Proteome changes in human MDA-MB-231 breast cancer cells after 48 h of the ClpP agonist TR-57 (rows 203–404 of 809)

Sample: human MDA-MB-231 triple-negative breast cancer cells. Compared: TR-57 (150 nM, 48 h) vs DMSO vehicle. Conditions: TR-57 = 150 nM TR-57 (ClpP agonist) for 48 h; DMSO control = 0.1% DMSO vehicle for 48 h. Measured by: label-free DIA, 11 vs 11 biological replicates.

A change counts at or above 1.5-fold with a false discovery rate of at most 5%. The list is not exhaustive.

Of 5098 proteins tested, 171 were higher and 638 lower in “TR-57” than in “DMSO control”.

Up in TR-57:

| gene | protein name | fold change | same direction in | q |
| --- | --- | --- | --- | --- |
| CD55 | Complement decay-accelerating factor | 1.8-fold | 11/11 | 1e-15 |
| AIFM2 | Ferroptosis suppressor protein 1 | 1.8-fold | 11/11 | 3e-10 |
| SLC35F6 | Solute carrier family 35 member F6 | 1.8-fold | 11/11 | 1e-10 |
| GARS1 | Glycine--tRNA ligase | 1.8-fold | 11/11 | 2e-14 |
| TMEM179B | Transmembrane protein 179B | 1.8-fold | 11/11 | 0.0004 |
| TIMM23 | Mitochondrial import inner membrane translocase subunit Tim23 | 1.8-fold | 11/11 | 3e-10 |
| NQO1 | NAD(P)H dehydrogenase [quinone] 1 | 1.8-fold | 11/11 | 2e-08 |
| TCEA2 | Transcription elongation factor A protein 2 | 1.8-fold | 11/11 | 1e-08 |
| CEBPB | CCAAT/enhancer-binding protein beta | 1.8-fold | 11/11 | 2e-11 |
| SLCO4A1 | Solute carrier organic anion transporter family member 4A1 | 1.8-fold | 11/11 | 0.0004 |
| PRKAB1 | 5'-AMP-activated protein kinase subunit beta-1 | 1.8-fold | 7/8 | 0.002 |
| PLK1 | Serine/threonine-protein kinase PLK1 | 1.8-fold | 11/11 | 1e-07 |
| SMIM13 | Small integral membrane protein 13 | 1.7-fold | 11/11 | 2e-06 |
| CDC42EP1 | Cdc42 effector protein 1 | 1.7-fold | 11/11 | 4e-10 |
| METAP2 | Methionine aminopeptidase 2 | 1.7-fold | 11/11 | 3e-11 |
| SEC23B | Protein transport protein Sec23B | 1.7-fold | 11/11 | 2e-16 |
| MAP1B | Microtubule-associated protein 1B | 1.7-fold | 11/11 | 6e-09 |
| TXNRD1 | Thioredoxin reductase 1, cytoplasmic | 1.7-fold | 11/11 | 2e-10 |
| RRP9 | U3 small nucleolar RNA-interacting protein 2 | 1.7-fold | 11/11 | 3e-10 |
| PYGB | Glycogen phosphorylase, brain form | 1.7-fold | 11/11 | 6e-15 |
| NCBP2AS2 | Protein NCBP2AS2 | 1.7-fold | 10/11 | 0.01 |
| LRRC8D | Volume-regulated anion channel subunit LRRC8D | 1.7-fold | 11/11 | 1e-05 |
| PVR | Poliovirus receptor | 1.7-fold | 11/11 | 2e-10 |
| PITHD1 | PITH domain-containing protein 1 | 1.7-fold | 11/11 | 6e-09 |
| AMIGO2 | Amphoterin-induced protein 2 | 1.7-fold | 10/11 | 0.003 |
| CARS1 | Cysteine--tRNA ligase, cytoplasmic | 1.7-fold | 11/11 | 1e-12 |
| KMT2C | Histone-lysine N-methyltransferase 2C | 1.7-fold | 11/11 | 7e-10 |
| CKS1B | Cyclin-dependent kinases regulatory subunit 1 | 1.6-fold | 11/11 | 0.0006 |
| NARS1 | Asparagine--tRNA ligase, cytoplasmic | 1.6-fold | 11/11 | 8e-15 |
| EXD2 | Exonuclease 3'-5' domain-containing protein 2 | 1.6-fold | 11/11 | 8e-06 |
| C11orf68 | UPF0696 protein C11orf68 | 1.6-fold | 11/11 | 4e-13 |
| IRS2 | Insulin receptor substrate 2 | 1.6-fold | 10/10 | 2e-06 |
| KCNAB2 | Voltage-gated potassium channel subunit beta-2 | 1.6-fold | 11/11 | 5e-06 |
| FLNC | Filamin-C | 1.6-fold | 11/11 | 1e-05 |
| NRCAM | Neuronal cell adhesion molecule | 1.6-fold | 11/11 | 5e-06 |
| GOT1 | Aspartate aminotransferase, cytoplasmic | 1.6-fold | 11/11 | 4e-12 |
| SARS1 | Serine--tRNA ligase, cytoplasmic | 1.6-fold | 11/11 | 1e-09 |
| DHX34 | Probable ATP-dependent RNA helicase DHX34 | 1.6-fold | 11/11 | 0.0001 |
| EPRS1 | Bifunctional glutamate/proline--tRNA ligase | 1.6-fold | 11/11 | 1e-12 |
| ECT2 | Protein ECT2 | 1.6-fold | 11/11 | 9e-05 |
| CLIP1 | CAP-Gly domain-containing linker protein 1 | 1.6-fold | 11/11 | 8e-10 |
| PSPH | Phosphoserine phosphatase | 1.6-fold | 11/11 | 3e-12 |
| AARS1 | Alanine--tRNA ligase, cytoplasmic | 1.6-fold | 11/11 | 8e-16 |
| NOP10 | H/ACA ribonucleoprotein complex subunit 3 | 1.6-fold | 11/11 | 6e-08 |
| NHSL1 | NHS-like protein 1 | 1.6-fold | 11/11 | 6e-06 |
| EIF5 | Eukaryotic translation initiation factor 5 | 1.6-fold | 11/11 | 1e-16 |
| SMG1 | Serine/threonine-protein kinase SMG1 | 1.6-fold | 11/11 | 8e-07 |
| DIAPH3 | Protein diaphanous homolog 3 | 1.6-fold | 11/11 | 3e-10 |
| EIF1AD | Probable RNA-binding protein EIF1AD | 1.6-fold | 11/11 | 3e-07 |
| NEDD4 | E3 ubiquitin-protein ligase NEDD4 | 1.6-fold | 11/11 | 2e-11 |
| YRDC | Threonylcarbamoyl-AMP synthase | 1.6-fold | 11/11 | 0.0001 |
| FLNB | Filamin-B | 1.6-fold | 11/11 | 6e-13 |
| PSAP | Prosaposin | 1.5-fold | 11/11 | 5e-10 |
| CMSS1 | Protein CMSS1 | 1.5-fold | 11/11 | 1e-10 |
| PGGT1B | Geranylgeranyl transferase type-1 subunit beta | 1.5-fold | 10/10 | 0.01 |
| NQO2 | Ribosyldihydronicotinamide dehydrogenase [quinone] | 1.5-fold | 11/11 | 4e-07 |
| ZMIZ2 | Zinc finger MIZ domain-containing protein 2 | 1.5-fold | 11/11 | 0.002 |
| AP4E1 | AP-4 complex subunit epsilon-1 | 1.5-fold | 11/11 | 0.008 |
| ZNF384 | Zinc finger protein 384 | 1.5-fold | 11/11 | 0.0009 |
| MYH3 | Myosin-3 | 1.5-fold | 9/10 | 0.03 |
| ZNF622 | Cytoplasmic 60S subunit biogenesis factor ZNF622 | 1.5-fold | 11/11 | 6e-13 |
| EMP3 | Epithelial membrane protein 3 | 1.5-fold | 10/11 | 0.02 |
| XPO5 | Exportin-5 | 1.5-fold | 11/11 | 7e-12 |
| USP11 | Ubiquitin carboxyl-terminal hydrolase 11 | 1.5-fold | 11/11 | 0.0002 |
| ALG2 | Alpha-1,3/1,6-mannosyltransferase ALG2 | 1.5-fold | 11/11 | 8e-05 |
| AKAP1 | A-kinase anchor protein 1, mitochondrial | 1.5-fold | 11/11 | 7e-06 |
| TDP2 | Tyrosyl-DNA phosphodiesterase 2 | 1.5-fold | 11/11 | 6e-06 |
| TXN | Thioredoxin | 1.5-fold | 11/11 | 2e-06 |
| PTP4A1 | Protein tyrosine phosphatase type IVA 1 | 1.5-fold | 9/11 | 0.03 |
| CENPF | Centromere protein F | 1.5-fold | 11/11 | 0.006 |
| SMG9 | Nonsense-mediated mRNA decay factor SMG9 | 1.5-fold | 11/11 | 3e-08 |
| DNAJC1 | DnaJ homolog subfamily C member 1 | 1.5-fold | 11/11 | 5e-06 |
| YARS1 | Tyrosine--tRNA ligase, cytoplasmic | 1.5-fold | 11/11 | 7e-13 |
| SLC39A14 | Metal cation symporter ZIP14 | 1.5-fold | 11/11 | 2e-06 |
| GFPT2 | Glutamine--fructose-6-phosphate aminotransferase [isomerizing] 2 | 1.5-fold | 11/11 | 2e-12 |
| IARS1 | Isoleucine--tRNA ligase, cytoplasmic | 1.5-fold | 11/11 | 1e-13 |
| OGA | Protein O-GlcNAcase | 1.5-fold | 11/11 | 5e-14 |
| KLHDC4 | Kelch domain-containing protein 4 | 1.5-fold | 11/11 | 2e-05 |
| TACC1 | Transforming acidic coiled-coil-containing protein 1 | 1.5-fold | 11/11 | 2e-08 |
| NT5C3A | Cytosolic 5'-nucleotidase 3A | 1.5-fold | 11/11 | 6e-08 |

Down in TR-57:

| gene name | protein | fold change | same direction in | q |
| --- | --- | --- | --- | --- |
| SUCLG1 | Succinate--CoA ligase [ADP/GDP-forming] subunit alpha, mitochondrial | 4.1-fold | 11/11 | 2e-19 |
| COX7A2L | Cytochrome c oxidase subunit 7A2-like, mitochondrial | 4-fold | 9/9 | 2e-10 |
| MRPL23 | Large ribosomal subunit protein uL23m | 4-fold | 11/11 | 8e-16 |
| NDUFA2 | NADH dehydrogenase [ubiquinone] 1 alpha subcomplex subunit 2 | 4-fold | 11/11 | 3e-15 |
| MRPS24 | Small ribosomal subunit protein uS3m | 4-fold | 10/10 | 5e-09 |
| NDUFA12 | NADH dehydrogenase [ubiquinone] 1 alpha subcomplex subunit 12 | 4-fold | 11/11 | 1e-18 |
| ECHS1 | Enoyl-CoA hydratase, mitochondrial | 3.9-fold | 11/11 | 1e-20 |
| PDP1 | [Pyruvate dehydrogenase [acetyl-transferring]]-phosphatase 1, mitochondrial | 3.9-fold | 11/11 | 3e-11 |
| MRPL51 | Large ribosomal subunit protein mL51 | 3.9-fold | 8/8 | 6e-06 |
| FDXR | NADPH:adrenodoxin oxidoreductase, mitochondrial | 3.9-fold | 11/11 | 2e-18 |
| NDUFA5 | NADH dehydrogenase [ubiquinone] 1 alpha subcomplex subunit 5 | 3.9-fold | 7/7 | 1e-07 |
| TACO1 | Translational activator of cytochrome c oxidase 1 | 3.9-fold | 7/7 | 4e-10 |
| CLPX | ATP-dependent clpX-like chaperone, mitochondrial | 3.9-fold | 11/11 | 3e-11 |
| SDHB | Succinate dehydrogenase [ubiquinone] iron-sulfur subunit, mitochondrial | 3.8-fold | 11/11 | 7e-19 |
| MRPL15 | Large ribosomal subunit protein uL15m | 3.8-fold | 11/11 | 5e-09 |
| MRPL13 | Large ribosomal subunit protein uL13m | 3.8-fold | 11/11 | 2e-19 |
| MRPS14 | Small ribosomal subunit protein uS14m | 3.8-fold | 7/7 | 2e-07 |
| C8orf82 | UPF0598 protein C8orf82 | 3.8-fold | 4/4 | 6e-11 |
| NDUFV2 | NADH dehydrogenase [ubiquinone] flavoprotein 2, mitochondrial | 3.8-fold | 11/11 | 1e-16 |
| FTH1 | Ferritin heavy chain | 3.8-fold | 11/11 | 3e-10 |
| MRPS11 | Small ribosomal subunit protein uS11m | 3.7-fold | 10/10 | 9e-14 |
| PCCB | Propionyl-CoA carboxylase beta chain, mitochondrial | 3.7-fold | 11/11 | 3e-08 |
| MCCC2 | Methylcrotonoyl-CoA carboxylase beta chain, mitochondrial | 3.7-fold | 11/11 | 2e-18 |
| BCAT2 | Branched-chain-amino-acid aminotransferase, mitochondrial | 3.7-fold | 11/11 | 2e-14 |
| GCDH | Glutaryl-CoA dehydrogenase, mitochondrial | 3.7-fold | 11/11 | 1e-16 |
| PYCR2 | Pyrroline-5-carboxylate reductase 2 | 3.7-fold | 11/11 | 2e-19 |
| NDUFC2 | NADH dehydrogenase [ubiquinone] 1 subunit C2 | 3.7-fold | 10/11 | 5e-06 |
| MCAT | Malonyl-CoA-acyl carrier protein transacylase, mitochondrial | 3.6-fold | 7/7 | 2e-07 |
| MRPL19 | Large ribosomal subunit protein bL19m | 3.6-fold | 11/11 | 2e-17 |
| ACAT1 | Acetyl-CoA acetyltransferase, mitochondrial | 3.6-fold | 11/11 | 1e-20 |
| NDUFV1 | NADH dehydrogenase [ubiquinone] flavoprotein 1, mitochondrial | 3.6-fold | 11/11 | 2e-18 |
| L2HGDH | L-2-hydroxyglutarate dehydrogenase, mitochondrial | 3.6-fold | 7/7 | 2e-07 |
| IARS2 | Isoleucine--tRNA ligase, mitochondrial | 3.6-fold | 11/11 | 1e-19 |
| HADHA | Trifunctional enzyme subunit alpha, mitochondrial | 3.6-fold | 11/11 | 1e-22 |
| COX6B1 | Cytochrome c oxidase subunit 6B1 | 3.6-fold | 11/11 | 5e-09 |
| MRPL1 | Large ribosomal subunit protein uL1m | 3.6-fold | 11/11 | 3e-16 |
| DECR1 | 2,4-dienoyl-CoA reductase [(3E)-enoyl-CoA-producing], mitochondrial | 3.6-fold | 11/11 | 5e-21 |
| MRPS33 | Small ribosomal subunit protein mS33 | 3.6-fold | 10/10 | 9e-09 |
| MRPS9 | Small ribosomal subunit protein uS9m | 3.5-fold | 11/11 | 3e-14 |
| UQCRFS1 | Cytochrome b-c1 complex subunit Rieske, mitochondrial | 3.5-fold | 11/11 | 5e-18 |
| MRPL2 | Large ribosomal subunit protein uL2m | 3.5-fold | 9/9 | 1e-08 |
| FECH | Ferrochelatase, mitochondrial | 3.5-fold | 4/4 | 0.0001 |
| MRPL14 | Large ribosomal subunit protein uL14m | 3.5-fold | 11/11 | 4e-14 |
| MRPS15 | Small ribosomal subunit protein uS15m | 3.5-fold | 9/9 | 1e-07 |
| PDK1 | [Pyruvate dehydrogenase (acetyl-transferring)] kinase isozyme 1, mitochondrial | 3.5-fold | 5/5 | 0.0001 |
| ACOT9 | Acyl-coenzyme A thioesterase 9, mitochondrial | 3.5-fold | 11/11 | 5e-18 |
| MRPS27 | Small ribosomal subunit protein mS27 | 3.5-fold | 11/11 | 3e-17 |
| ACSF3 | Malonate--CoA ligase ACSF3, mitochondrial | 3.5-fold | 4/4 | 0.002 |
| FRMD6 | FERM domain-containing protein 6 | 3.5-fold | 11/11 | 6e-09 |
| MRPL9 | Large ribosomal subunit protein bL9m | 3.5-fold | 11/11 | 1e-14 |
| NDUFB11 | NADH dehydrogenase [ubiquinone] 1 beta subcomplex subunit 11, mitochondrial | 3.5-fold | 10/10 | 7e-07 |
| SUCLG2 | Succinate--CoA ligase [GDP-forming] subunit beta, mitochondrial | 3.5-fold | 11/11 | 2e-19 |
| IDH3A | Isocitrate dehydrogenase [NAD] subunit alpha, mitochondrial | 3.5-fold | 11/11 | 1e-20 |
| MRPS6 | Small ribosomal subunit protein bS6m | 3.5-fold | 7/7 | 2e-06 |
| OXCT1 | Succinyl-CoA:3-ketoacid coenzyme A transferase 1, mitochondrial | 3.4-fold | 11/11 | 7e-19 |
| PDHX | Pyruvate dehydrogenase protein X component, mitochondrial | 3.4-fold | 11/11 | 2e-14 |
| NDUFB9 | NADH dehydrogenase [ubiquinone] 1 beta subcomplex subunit 9 | 3.4-fold | 11/11 | 6e-14 |
| C3 | Complement C3 | 3.4-fold | 7/7 | 2e-05 |
| CPT2 | Carnitine O-palmitoyltransferase 2, mitochondrial | 3.4-fold | 11/11 | 6e-18 |
| ACADSB | Short/branched chain specific acyl-CoA dehydrogenase, mitochondrial | 3.4-fold | 11/11 | 1e-11 |
| NDUFA10 | NADH dehydrogenase [ubiquinone] 1 alpha subcomplex subunit 10, mitochondrial | 3.4-fold | 11/11 | 3e-15 |
| MRPL18 | Large ribosomal subunit protein uL18m | 3.4-fold | 11/11 | 5e-17 |
| TST | Thiosulfate sulfurtransferase | 3.4-fold | 6/6 | 0.007 |
| SLC1A3 | Excitatory amino acid transporter 1 | 3.4-fold | 8/8 | 0.0003 |
| NDUFA8 | NADH dehydrogenase [ubiquinone] 1 alpha subcomplex subunit 8 | 3.4-fold | 11/11 | 3e-14 |
| MT-CO2 | Cytochrome c oxidase subunit 2 | 3.3-fold | 11/11 | 2e-17 |
| PPIF | Peptidyl-prolyl cis-trans isomerase F, mitochondrial | 3.3-fold | 11/11 | 8e-18 |
| GLRX5 | Glutaredoxin-related protein 5, mitochondrial | 3.3-fold | 7/7 | 0.0003 |
| COX6C | Cytochrome c oxidase subunit 6C | 3.3-fold | 11/11 | 3e-16 |
| SEMA3C | Semaphorin-3C | 3.3-fold | 11/11 | 7e-13 |
| HSPD1 | 60 kDa heat shock protein, mitochondrial | 3.3-fold | 11/11 | 2e-20 |
| SQOR | Sulfide:quinone oxidoreductase, mitochondrial | 3.3-fold | 11/11 | 2e-19 |
| MGME1 | Mitochondrial genome maintenance exonuclease 1 | 3.3-fold | 11/11 | 4e-11 |
| LARS2 | Leucine--tRNA ligase, mitochondrial | 3.3-fold | 7/7 | 1e-12 |
| HAX1 | HCLS1-associated protein X-1 | 3.3-fold | 9/9 | 2e-11 |
| ECSIT | Evolutionarily conserved signaling intermediate in Toll pathway, mitochondrial | 3.3-fold | 7/7 | 3e-10 |
| BPHL | Serine hydrolase BPHL | 3.2-fold | 6/6 | 2e-06 |
| PDHA1 | Pyruvate dehydrogenase E1 component subunit alpha, somatic form, mitochondrial | 3.2-fold | 11/11 | 3e-22 |
| BCKDHA | 2-oxoisovalerate dehydrogenase subunit alpha, mitochondrial | 3.2-fold | 11/11 | 8e-14 |
| GTPBP6 | Putative GTP-binding protein 6 | 3.2-fold | 9/9 | 5e-11 |
| TXNIP | Thioredoxin-interacting protein | 3.2-fold | 11/11 | 3e-14 |
| MRPL50 | Large ribosomal subunit protein mL50 | 3.2-fold | 11/11 | 1e-08 |
| MRPS18B | Small ribosomal subunit protein mS40 | 3.2-fold | 10/10 | 4e-08 |
| PC | Pyruvate carboxylase, mitochondrial | 3.2-fold | 11/11 | 2e-21 |
| PDHB | Pyruvate dehydrogenase E1 component subunit beta, mitochondrial | 3.2-fold | 11/11 | 9e-19 |
| EFEMP1 | EGF-containing fibulin-like extracellular matrix protein 1 | 3.2-fold | 11/11 | 9e-16 |
| TMEM263 | Transmembrane protein 263 | 3.2-fold | 11/11 | 2e-12 |
| TTYH3 | Protein tweety homolog 3 | 3.2-fold | 2/2 | 2e-06 |
| MRPL30 | Large ribosomal subunit protein uL30m | 3.1-fold | 8/8 | 3e-07 |
| SOD2 | Superoxide dismutase [Mn], mitochondrial | 3.1-fold | 11/11 | 1e-12 |
| MRPL37 | Large ribosomal subunit protein mL37 | 3.1-fold | 11/11 | 9e-15 |
| MRPL46 | Large ribosomal subunit protein mL46 | 3.1-fold | 11/11 | 2e-18 |
| PAM16 | Mitochondrial import inner membrane translocase subunit TIM16 | 3.1-fold | 10/10 | 6e-09 |
| ACAA2 | 3-ketoacyl-CoA thiolase, mitochondrial | 3.1-fold | 11/11 | 2e-20 |
| GLUD1 | Glutamate dehydrogenase 1, mitochondrial | 3.1-fold | 11/11 | 2e-20 |
| IDH3B | Isocitrate dehydrogenase [NAD] subunit beta, mitochondrial | 3-fold | 11/11 | 2e-15 |
| MRPL28 | Large ribosomal subunit protein bL28m | 3-fold | 11/11 | 4e-11 |
| CPA4 | Carboxypeptidase A4 | 3-fold | 3/3 | 1e-06 |
| GADD45GIP1 | Large ribosomal subunit protein mL64 | 3-fold | 11/11 | 2e-12 |
| CYB5A | Cytochrome b5 | 3-fold | 11/11 | 2e-09 |
| NDUFA4 | Cytochrome c oxidase subunit NDUFA4 | 3-fold | 11/11 | 5e-10 |
| ATP5F1D | ATP synthase F(1) complex subunit delta, mitochondrial | 3-fold | 11/11 | 5e-13 |
| CYP51A1 | Lanosterol 14-alpha demethylase | 3-fold | 11/11 | 4e-10 |
| FSTL1 | Follistatin-related protein 1 | 3-fold | 11/11 | 1e-11 |
| PCK2 | Phosphoenolpyruvate carboxykinase [GTP], mitochondrial | 3-fold | 11/11 | 3e-13 |
| ATP5ME | ATP synthase F(0) complex subunit e, mitochondrial | 2.9-fold | 11/11 | 8e-08 |
| TGFBR2 | TGF-beta receptor type-2 | 2.9-fold | 7/7 | 2e-07 |
| XPNPEP3 | Xaa-Pro aminopeptidase 3 | 2.9-fold | 7/7 | 6e-10 |
| DEGS1 | Sphingolipid delta(4)-desaturase DES1 | 2.9-fold | 9/11 | 0.0009 |
| GLUL | Glutamine synthetase | 2.9-fold | 11/11 | 4e-14 |
| TK2 | Thymidine kinase 2, mitochondrial | 2.9-fold | 8/9 | 0.002 |
| UQCRC2 | Cytochrome b-c1 complex subunit 2, mitochondrial | 2.9-fold | 11/11 | 3e-20 |
| MMUT | Methylmalonyl-CoA mutase, mitochondrial | 2.9-fold | 11/11 | 1e-12 |
| IDH2 | Isocitrate dehydrogenase [NADP], mitochondrial | 2.9-fold | 11/11 | 3e-19 |
| IDH3G | Isocitrate dehydrogenase [NAD] subunit gamma, mitochondrial | 2.9-fold | 11/11 | 2e-17 |
| MRPL4 | Large ribosomal subunit protein uL4m | 2.9-fold | 11/11 | 2e-14 |
| GFM1 | Elongation factor G, mitochondrial | 2.9-fold | 11/11 | 1e-18 |
| ACAD9 | Complex I assembly factor ACAD9, mitochondrial | 2.9-fold | 11/11 | 3e-15 |
| NNT | NAD(P) transhydrogenase, mitochondrial | 2.9-fold | 11/11 | 4e-21 |
| CDH6 | Cadherin-6 | 2.9-fold | 11/11 | 5e-15 |
| MRPL44 | Large ribosomal subunit protein mL44 | 2.9-fold | 11/11 | 8e-12 |
| DNAJC19 | Mitochondrial import inner membrane translocase subunit TIM14 | 2.8-fold | 11/11 | 9e-10 |